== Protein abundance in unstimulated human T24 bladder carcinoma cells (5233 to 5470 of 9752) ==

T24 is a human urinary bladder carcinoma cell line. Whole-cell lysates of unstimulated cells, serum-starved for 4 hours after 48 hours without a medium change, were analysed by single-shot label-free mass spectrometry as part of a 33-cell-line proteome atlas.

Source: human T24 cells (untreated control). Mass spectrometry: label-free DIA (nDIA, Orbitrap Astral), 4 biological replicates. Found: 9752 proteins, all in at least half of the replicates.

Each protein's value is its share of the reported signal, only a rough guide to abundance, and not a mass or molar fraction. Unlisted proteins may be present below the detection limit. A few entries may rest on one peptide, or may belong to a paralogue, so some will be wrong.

SIRT2 (NAD-dependent protein deacetylase sirtuin-2) [Q8IXJ6]: 18 ppm; STEAP3 (Metalloreductase STEAP3) [Q658P3]: 18 ppm; MTARC2 (Mitochondrial amidoxime reducing component 2) [Q969Z3]: 18 ppm; MBP (Myelin basic protein) [P02686]: 18 ppm; COX6A1 (Cytochrome c oxidase subunit 6A1, mitochondrial) [P12074]: 18 ppm; AURKA (Aurora kinase A) [O14965]: 18 ppm; RAD9A (Cell cycle checkpoint control protein RAD9A) [Q99638]: 18 ppm; ATPAF2 (ATP synthase mitochondrial F1 complex assembly factor 2) [Q8N5M1]: 18 ppm; TAF12 (Transcription initiation factor TFIID subunit 12) [Q16514]: 18 ppm; TAF7 (Transcription initiation factor TFIID subunit 7) [Q15545]: 18 ppm; MSMO1 (Methylsterol monooxygenase 1) [Q15800]: 18 ppm; CAPN7 (Calpain-7) [Q9Y6W3]: 18 ppm; SEPHS2 (Selenide, water dikinase 2) [Q99611]: 18 ppm; C1GALT1C1 (C1GALT1-specific chaperone 1) [Q96EU7]: 18 ppm; CEP41 (Centrosomal protein of 41 kDa) [Q9BYV8]: 18 ppm; RUNX3 (Runt-related transcription factor 3) [Q13761]: 18 ppm; MECR (Enoyl-[acyl-carrier-protein] reductase, mitochondrial) [Q9BV79]: 18 ppm.
TLK2 (Serine/threonine-protein kinase tousled-like 2) [Q86UE8]: 18 ppm; RNF181 (E3 ubiquitin-protein ligase RNF181) [Q9P0P0]: 18 ppm; UEVLD (Ubiquitin-conjugating enzyme E2 variant 3) [Q8IX04]: 18 ppm; EXT2 (Exostosin-2) [Q93063]: 18 ppm; RNF14 (E3 ubiquitin-protein ligase RNF14) [Q9UBS8]: 18 ppm; SENP8 (Sentrin-specific protease 8) [Q96LD8]: 18 ppm; ADNP2 (Activity-dependent neuroprotector homeobox protein 2) [Q6IQ32]: 18 ppm; EPM2AIP1 (EPM2A-interacting protein 1) [Q7L775]: 18 ppm; CTNNAL1 (Alpha-catulin) [Q9UBT7]: 18 ppm; GID8 (Glucose-induced degradation protein 8 homolog) [Q9NWU2]: 18 ppm; PTPN6 (Tyrosine-protein phosphatase non-receptor type 6) [P29350]: 18 ppm; F8A1 (40-kDa huntingtin-associated protein) [P23610]: 18 ppm; TLE3 (Transducin-like enhancer protein 3) [Q04726]: 18 ppm; BAG1 (BAG family molecular chaperone regulator 1) [Q99933]: 18 ppm; CAMSAP3 (Calmodulin-regulated spectrin-associated protein 3) [Q9P1Y5]: 18 ppm; GXYLT1 (Glucoside xylosyltransferase 1) [Q4G148]: 18 ppm; GALT (Galactose-1-phosphate uridylyltransferase) [P07902]: 18 ppm.
TBC1D9 (TBC1 domain family member 9) [Q6ZT07]: 18 ppm; ATE1 (Arginyl-tRNA--protein transferase 1) [O95260]: 18 ppm; GPATCH4 (G patch domain-containing protein 4) [Q5T3I0]: 18 ppm; PIK3R1 (Phosphatidylinositol 3-kinase regulatory subunit alpha) [P27986]: 18 ppm; KTI12 (Protein KTI12 homolog) [Q96EK9]: 18 ppm; DPH2 (2-(3-amino-3-carboxypropyl)histidine synthase subunit 2) [Q9BQC3]: 18 ppm; RBM6 (RNA-binding protein 6) [P78332]: 18 ppm; ARLN (Sarcoplasmic/endoplasmic reticulum calcium ATPase regulator ARLN) [Q8WVX3]: 18 ppm; EMC10 (ER membrane protein complex subunit 10) [Q5UCC4]: 18 ppm; C2orf49 (Ashwin) [Q9BVC5]: 18 ppm; TPRG1L (Tumor protein p63-regulated gene 1-like protein) [Q5T0D9]: 18 ppm; PRKD1 (Serine/threonine-protein kinase D1) [Q15139]: 18 ppm; THNSL1 (Threonine synthase-like 1) [Q8IYQ7]: 18 ppm; RBM38 (RNA-binding protein 38) [Q9H0Z9]: 18 ppm; NEPRO (Nucleolus and neural progenitor protein) [Q6NW34]: 18 ppm; TSPAN13 (Tetraspanin-13) [O95857]: 18 ppm; AGFG2 (Arf-GAP domain and FG repeat-containing protein 2) [O95081]: 18 ppm.
TMEM41A (Transmembrane protein 41A) [Q96HV5]: 18 ppm; SAP30L (Histone deacetylase complex subunit SAP30L) [Q9HAJ7]: 18 ppm; RNF113A (E3 ubiquitin-protein ligase RNF113A) [O15541]: 18 ppm; SCML2 (Sex comb on midleg-like protein 2) [Q9UQR0]: 18 ppm; FRMD6 (FERM domain-containing protein 6) [Q96NE9]: 18 ppm; MICU2 (Calcium uptake protein 2, mitochondrial) [Q8IYU8]: 18 ppm; WDR47 (WD repeat-containing protein 47) [O94967]: 18 ppm; MRTFA (Myocardin-related transcription factor A) [Q969V6]: 18 ppm; RBCK1 (RanBP-type and C3HC4-type zinc finger-containing protein 1) [Q9BYM8]: 18 ppm; ARHGAP45 (Rho GTPase-activating protein 45) [Q92619]: 18 ppm; RAPGEF6 (Rap guanine nucleotide exchange factor 6) [Q8TEU7]: 18 ppm; PRMT7 (Protein arginine N-methyltransferase 7) [Q9NVM4]: 18 ppm; SLC35D1 (Nucleotide sugar transporter SLC35D1) [Q9NTN3]: 18 ppm; PCDH1 (Protocadherin-1) [Q08174]: 18 ppm; LPAR1 (Lysophosphatidic acid receptor 1) [Q92633]: 18 ppm; ATR (Serine/threonine-protein kinase ATR) [Q13535]: 18 ppm; PIK3CA (Phosphatidylinositol 4,5-bisphosphate 3-kinase catalytic subunit alpha isoform) [P42336]: 18 ppm.
RABGAP1L (Rab GTPase-activating protein 1-like) [Q5R372]: 18 ppm; TRAPPC8 (Trafficking protein particle complex subunit 8) [Q9Y2L5]: 18 ppm; B4GAT1 (Beta-1,4-glucuronyltransferase 1) [O43505]: 17 ppm; ERCC4 (DNA repair endonuclease XPF) [Q92889]: 17 ppm; ANTXR1 (Anthrax toxin receptor 1) [Q9H6X2]: 17 ppm; ENOSF1 (Mitochondrial enolase superfamily member 1) [Q7L5Y1]: 17 ppm; CDCA3 (Cell division cycle-associated protein 3) [Q99618]: 17 ppm; SHISA2 (Protein shisa-2 homolog) [Q6UWI4]: 17 ppm; AGAP3 (Arf-GAP with GTPase, ANK repeat and PH domain-containing protein 3) [Q96P47]: 17 ppm; TBC1D10A (TBC1 domain family member 10A) [Q9BXI6]: 17 ppm; RSL24D1 (Probable ribosome biogenesis protein RLP24) [Q9UHA3]: 17 ppm; CCDC97 (Coiled-coil domain-containing protein 97) [Q96F63]: 17 ppm; PRKAA2 (5'-AMP-activated protein kinase catalytic subunit alpha-2) [P54646]: 17 ppm; AVEN (Cell death regulator Aven) [Q9NQS1]: 17 ppm; SNIP1 (Smad nuclear-interacting protein 1) [Q8TAD8]: 17 ppm; AP4E1 (AP-4 complex subunit epsilon-1) [Q9UPM8]: 17 ppm; FAM177A1 (Protein FAM177A1) [Q8N128]: 17 ppm.
ASPM (Abnormal spindle-like microcephaly-associated protein) [Q8IZT6]: 17 ppm; C9orf78 (Splicing factor C9orf78) [Q9NZ63]: 17 ppm; LTBP4 (Latent-transforming growth factor beta-binding protein 4) [Q8N2S1]: 17 ppm; COA4 (Cytochrome c oxidase assembly factor 4 homolog, mitochondrial) [Q9NYJ1]: 17 ppm; RXRA (Retinoic acid receptor RXR-alpha) [P19793]: 17 ppm; URI1 (Unconventional prefoldin RPB5 interactor 1) [O94763]: 17 ppm; RAB11FIP5 (Rab11 family-interacting protein 5) [Q9BXF6]: 17 ppm; KDM5C (Lysine-specific demethylase 5C) [P41229]: 17 ppm; ELF2 (ETS-related transcription factor Elf-2) [Q15723]: 17 ppm; DCAF11 (DDB1- and CUL4-associated factor 11) [Q8TEB1]: 17 ppm; TRIM24 (Transcription intermediary factor 1-alpha) [O15164]: 17 ppm; EIF4ENIF1 (Eukaryotic translation initiation factor 4E transporter) [Q9NRA8]: 17 ppm; CEP170B (Centrosomal protein of 170 kDa protein B) [Q9Y4F5]: 17 ppm; ARRB2 (Beta-arrestin-2) [P32121]: 17 ppm; DMXL1 (DmX-like protein 1) [Q9Y485]: 17 ppm; DENND4C (DENN domain-containing protein 4C) [Q5VZ89]: 17 ppm; SETD2 (Histone-lysine N-methyltransferase SETD2) [Q9BYW2]: 17 ppm.
METTL15 (12S rRNA N(4)-cytidine methyltransferase METTL15) [A6NJ78]: 17 ppm; C3orf38 (Uncharacterized protein C3orf38) [Q5JPI3]: 17 ppm; PUS7L (Pseudouridylate synthase PUS7L) [Q9H0K6]: 17 ppm; NISCH (Nischarin) [Q9Y2I1]: 17 ppm; CARD16 (Caspase recruitment domain-containing protein 16) [Q5EG05]: 17 ppm; NRBF2 (Nuclear receptor-binding factor 2) [Q96F24]: 17 ppm; RIN2 (Ras and Rab interactor 2) [Q8WYP3]: 17 ppm; OARD1 (ADP-ribose glycohydrolase OARD1) [Q9Y530]: 17 ppm; CAV2 (Caveolin-2) [P51636]: 17 ppm; FAM98C (Protein FAM98C) [Q17RN3]: 17 ppm; SLC36A4 (Neutral amino acid uniporter 4) [Q6YBV0]: 17 ppm; FBXO4 (F-box only protein 4) [Q9UKT5]: 17 ppm; ARFRP1 (ADP-ribosylation factor-related protein 1) [Q13795]: 17 ppm; UBA7 (Ubiquitin-like modifier-activating enzyme 7) [P41226]: 17 ppm; TANGO6 (Transport and Golgi organization protein 6 homolog) [Q9C0B7]: 17 ppm; KAT8 (Histone acetyltransferase KAT8) [Q9H7Z6]: 17 ppm; PLEKHA1 (Pleckstrin homology domain-containing family A member 1) [Q9HB21]: 17 ppm.
ME3 (NADP-dependent malic enzyme, mitochondrial) [Q16798]: 17 ppm; HESX1 (Homeobox expressed in ES cells 1) [Q9UBX0]: 17 ppm; DERL2 (Derlin-2) [Q9GZP9]: 17 ppm; CD82 (CD82 antigen) [P27701]: 17 ppm; GDF15 (Growth/differentiation factor 15) [Q99988]: 17 ppm; ORC6 (Origin recognition complex subunit 6) [Q9Y5N6]: 17 ppm; IRS1 (Insulin receptor substrate 1) [P35568]: 17 ppm; COPRS (Coordinator of PRMT5 and differentiation stimulator) [Q9NQ92]: 17 ppm; TNRC6B (Trinucleotide repeat-containing gene 6B protein) [Q9UPQ9]: 17 ppm; HDAC3 (Histone deacetylase 3) [O15379]: 17 ppm; RPUSD2 (Pseudouridylate synthase RPUSD2) [Q8IZ73]: 17 ppm; SMAD4 (Mothers against decapentaplegic homolog 4) [Q13485]: 17 ppm; H6PD (GDH/6PGL endoplasmic bifunctional protein) [O95479]: 17 ppm; TAF2 (Transcription initiation factor TFIID subunit 2) [Q6P1X5]: 17 ppm; LDLR (Low-density lipoprotein receptor) [P01130]: 17 ppm; FKBP14 (Peptidyl-prolyl cis-trans isomerase FKBP14) [Q9NWM8]: 17 ppm; ERBB2 (Receptor tyrosine-protein kinase erbB-2) [P04626]: 17 ppm.
GPN3 (GPN-loop GTPase 3) [Q9UHW5]: 17 ppm; SIRT1 (NAD-dependent protein deacetylase sirtuin-1) [Q96EB6]: 17 ppm; OPHN1 (Oligophrenin-1) [O60890]: 17 ppm; NEBL (Nebulette) [O76041]: 17 ppm; UBE2D1 (Ubiquitin-conjugating enzyme E2 D1) [P51668]: 17 ppm; SELENOT (Thioredoxin reductase-like selenoprotein T) [P62341]: 17 ppm; SGPP1 (Sphingosine-1-phosphate phosphatase 1) [Q9BX95]: 17 ppm; NTAN1 (Protein N-terminal asparagine amidohydrolase) [Q96AB6]: 17 ppm; KNL1 (Outer kinetochore KNL1 complex subunit KNL1) [Q8NG31]: 17 ppm; NDUFAF1 (Complex I intermediate-associated protein 30, mitochondrial) [Q9Y375]: 17 ppm; PHKA2 (Phosphorylase b kinase regulatory subunit alpha, liver isoform) [P46019]: 17 ppm; PANK2 (Pantothenate kinase 2, mitochondrial) [Q9BZ23]: 17 ppm; CAMSAP1 (Calmodulin-regulated spectrin-associated protein 1) [Q5T5Y3]: 17 ppm; CPNE2 (Copine-2) [Q96FN4]: 17 ppm; ODR4 (Protein odr-4 homolog) [Q5SWX8]: 17 ppm; QRSL1 (Glutamyl-tRNA(Gln) amidotransferase subunit A, mitochondrial) [Q9H0R6]: 17 ppm; AIRIM (AFG2-interacting ribosome maturation factor) [Q9NX04]: 17 ppm.
SLC25A40 (Mitochondrial glutathione transporter SLC25A40) [Q8TBP6]: 17 ppm; PRADC1 (Protease-associated domain-containing protein 1) [Q9BSG0]: 17 ppm; PCIF1 (mRNA (2'-O-methyladenosine-N(6)-)-methyltransferase) [Q9H4Z3]: 17 ppm; AKT3 (RAC-gamma serine/threonine-protein kinase) [Q9Y243]: 17 ppm; TAF4 (Transcription initiation factor TFIID subunit 4) [O00268]: 17 ppm; PURG (Purine-rich element-binding protein gamma) [Q9UJV8]: 17 ppm; METTL17 (Ribosome assembly protein METTL17, mitochondrial) [Q9H7H0]: 17 ppm; QSOX1 (Sulfhydryl oxidase 1) [O00391]: 17 ppm; ASS1 (Argininosuccinate synthase) [P00966]: 17 ppm; ADA (Adenosine deaminase) [P00813]: 17 ppm; KHDRBS3 (KH domain-containing, RNA-binding, signal transduction-associated protein 3) [O75525]: 17 ppm; LAMB3 (Laminin subunit beta-3) [Q13751]: 17 ppm; B3GLCT (Beta-1,3-glucosyltransferase) [Q6Y288]: 17 ppm; TAF8 (Transcription initiation factor TFIID subunit 8) [Q7Z7C8]: 17 ppm; KIFAP3 (Kinesin-associated protein 3) [Q92845]: 17 ppm; MED16 (Mediator of RNA polymerase II transcription subunit 16) [Q9Y2X0]: 17 ppm; PTGS1 (Prostaglandin G/H synthase 1) [P23219]: 17 ppm.
ZNF281 (Zinc finger protein 281) [Q9Y2X9]: 17 ppm; TPD52L1 (Tumor protein D53) [Q16890]: 17 ppm; EPB41L5 (Band 4.1-like protein 5) [Q9HCM4]: 17 ppm; TNIP1 (TNFAIP3-interacting protein 1) [Q15025]: 17 ppm; BLOC1S3 (Biogenesis of lysosome-related organelles complex 1 subunit 3) [Q6QNY0]: 17 ppm; PEX5 (Peroxisomal targeting signal 1 receptor) [P50542]: 17 ppm; NSMAF (Protein FAN) [Q92636]: 17 ppm; POLB (DNA polymerase beta) [P06746]: 17 ppm; VPS41 (Vacuolar protein sorting-associated protein 41 homolog) [P49754]: 17 ppm; PHF19 (PHD finger protein 19) [Q5T6S3]: 17 ppm; TRMU (Mitochondrial tRNA-specific 2-thiouridylase 1) [O75648]: 17 ppm; POLR2M (DNA-directed RNA polymerase II subunit GRINL1A) [P0CAP2]: 17 ppm; WDR81 (WD repeat-containing protein 81) [Q562E7]: 17 ppm; DHRS11 (Dehydrogenase/reductase SDR family member 11) [Q6UWP2]: 17 ppm; HAUS6 (HAUS augmin-like complex subunit 6) [Q7Z4H7]: 17 ppm; LIMS2 (LIM and senescent cell antigen-like-containing domain protein 2) [Q7Z4I7]: 17 ppm; SSR3 (Translocon-associated protein subunit gamma) [Q9UNL2]: 17 ppm.
PIAS2 (E3 SUMO-protein ligase PIAS2) [O75928]: 17 ppm; RBPMS2 (RNA-binding protein with multiple splicing 2) [Q6ZRY4]: 17 ppm; UBTD1 (Ubiquitin domain-containing protein 1) [Q9HAC8]: 17 ppm; B3GALT6 (Beta-1,3-galactosyltransferase 6) [Q96L58]: 17 ppm; ZIC2 (Zinc finger protein ZIC 2) [O95409]: 17 ppm; NAF1 (H/ACA ribonucleoprotein complex non-core subunit NAF1) [Q96HR8]: 17 ppm; GHDC (GH3 domain-containing protein) [Q8N2G8]: 17 ppm; HIRIP3 (HIRA-interacting protein 3) [Q9BW71]: 17 ppm; CYBC1 (Cytochrome b-245 chaperone 1) [Q9BQA9]: 17 ppm; CENPU (Centromere protein U) [Q71F23]: 17 ppm; COMMD6 (COMM domain-containing protein 6) [Q7Z4G1]: 17 ppm; FMNL3 (Formin-like protein 3) [Q8IVF7]: 17 ppm; SELENOF (Selenoprotein F) [O60613]: 17 ppm; POLR2D (DNA-directed RNA polymerase II subunit RPB4) [O15514]: 17 ppm; B4GALT7 (Beta-1,4-galactosyltransferase 7) [Q9UBV7]: 17 ppm; SERPINE2 (Glia-derived nexin) [P07093]: 17 ppm; CHCHD6 (MICOS complex subunit MIC25) [Q9BRQ6]: 17 ppm.
E2F4 (Transcription factor E2F4) [Q16254]: 17 ppm; TBP (TATA-box-binding protein) [P20226]: 17 ppm; ATRAID (All-trans retinoic acid-induced differentiation factor) [Q6UW56]: 17 ppm; ZNF706 (Zinc finger protein 706) [Q9Y5V0]: 17 ppm; RAPGEF2 (Rap guanine nucleotide exchange factor 2) [Q9Y4G8]: 16 ppm; CEP290 (Centrosomal protein of 290 kDa) [O15078]: 16 ppm; KCTD14 (BTB/POZ domain-containing protein KCTD14) [Q9BQ13]: 16 ppm; REPIN1 (DNA-binding protein REPIN1) [Q9BWE0]: 16 ppm; FGD4 (FYVE, RhoGEF and PH domain-containing protein 4) [Q96M96]: 16 ppm; MEA1 (Male-enhanced antigen 1) [Q16626]: 16 ppm; BOLA1 (BolA-like protein 1) [Q9Y3E2]: 16 ppm; ARK2N (Protein ARK2N) [Q96B23]: 16 ppm; MAD2L1BP (MAD2L1-binding protein) [Q15013]: 16 ppm; NSMCE4A (Non-structural maintenance of chromosomes element 4 homolog A) [Q9NXX6]: 16 ppm; CHTF8 (Chromosome transmission fidelity protein 8 homolog) [P0CG13]: 16 ppm; NCS1 (Neuronal calcium sensor 1) [P62166]: 16 ppm; RNF123 (E3 ubiquitin-protein ligase RNF123) [Q5XPI4]: 16 ppm.
FASTKD2 (FAST kinase domain-containing protein 2, mitochondrial) [Q9NYY8]: 16 ppm; CHML (Rab proteins geranylgeranyltransferase component A 2) [P26374]: 16 ppm; CDCA2 (Cell division cycle-associated protein 2) [Q69YH5]: 16 ppm; CHMP4C (Charged multivesicular body protein 4c) [Q96CF2]: 16 ppm; C14orf119 (Uncharacterized protein C14orf119) [Q9NWQ9]: 16 ppm; TRIM27 (Zinc finger protein RFP) [P14373]: 16 ppm; CNNM4 (Metal transporter CNNM4) [Q6P4Q7]: 16 ppm; SLC7A2 (Cationic amino acid transporter 2) [P52569]: 16 ppm; TMEM126B (Complex I assembly factor TMEM126B, mitochondrial) [Q8IUX1]: 16 ppm; SETD1A (Histone-lysine N-methyltransferase SETD1A) [O15047]: 16 ppm; CASP4 (Caspase-4) [P49662]: 16 ppm; ARVCF (Splicing regulator ARVCF) [O00192]: 16 ppm; UPP1 (Uridine phosphorylase 1) [Q16831]: 16 ppm; MAPK9 (Mitogen-activated protein kinase 9) [P45984]: 16 ppm; BCL9L (B-cell CLL/lymphoma 9-like protein) [Q86UU0]: 16 ppm; UQCC3 (Ubiquinol-cytochrome-c reductase complex assembly factor 3) [Q6UW78]: 16 ppm; NOL3 (Nucleolar protein 3) [O60936]: 16 ppm.